XP_020939646.1, far upstream element-binding protein 2 isoform X2 in Sus scrofa

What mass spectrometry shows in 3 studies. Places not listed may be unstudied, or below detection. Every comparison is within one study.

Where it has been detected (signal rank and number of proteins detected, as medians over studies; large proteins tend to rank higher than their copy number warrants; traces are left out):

- muscle satellite cells | no. 500 of 2700 (1 study)
- heart | no. 620 of 1700 (1 study)
- skeletal muscle | no. 720 of 1800 (2 studies, 680 to 760)
- skeletal muscle (thigh) | no. 920 of 1700 (1 study)
- skeletal muscle (upper arm) | no. 910 of 1600 (1 study)

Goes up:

- DMD exon 52 deletion vs wild type, younger than 1 week, in skeletal muscle of domestic pigs: 1.6× (n=4)